Effect of a biotin pulse on Md1-TurboID proximity labelling in Plasmodium falciparum gametocytes

Md1 is a Plasmodium falciparum protein that determines male fate in sexual-stage parasites (gametocytes) and localises to cytoplasmic foci. Gametocytes carrying Md1 fused to the biotin ligase TurboID were kept in biotin-free medium. Streptavidin pull-downs from cultures given a 2 h biotin pulse were compared with pull-downs from cultures that received no pulse. TurboID can label proteins using the small amounts of biotin that are already present, so even unpulsed parasites carry some labelling.

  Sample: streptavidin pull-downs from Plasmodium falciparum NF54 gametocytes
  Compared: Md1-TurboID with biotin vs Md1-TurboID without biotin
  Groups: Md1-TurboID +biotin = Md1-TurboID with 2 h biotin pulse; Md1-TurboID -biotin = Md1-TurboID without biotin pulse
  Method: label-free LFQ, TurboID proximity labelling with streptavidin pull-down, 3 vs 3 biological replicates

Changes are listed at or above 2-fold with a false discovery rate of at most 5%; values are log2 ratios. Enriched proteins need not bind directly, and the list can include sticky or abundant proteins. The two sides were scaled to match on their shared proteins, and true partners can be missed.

Of 361 proteins tested, 7 were enriched.

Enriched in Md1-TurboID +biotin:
CCR4-NOT transcription complex subunit 1, putative (PF3D7_1103800): +1.9, q=0.002; Zinc finger protein, putative (PF3D7_0602000): +1.6, q=0.02; RING-type E3 ubiquitin transferase (PF3D7_0314700): +1.6, q=0.02; CCR4-NOT transcription complex subunit 5, putative (PF3D7_1006100): +1.5, q=0.02; Protein CAF40, putative (PF3D7_0507600): +1.3, q=0.02; WD repeat-containing protein (PF3D7_0606600): +1.3, q=0.02; E3 ubiquitin-protein ligase CHFR (PF3D7_1205500): +1.3, q=0.02.

The proteins that gain most from the biotin pulse are CCR4-NOT deadenylase subunits 1 and 5 and CAF40, together with a zinc finger protein and two E3 ubiquitin ligases. This is consistent with the CCR4-NOT mRNA decay machinery lying near Md1.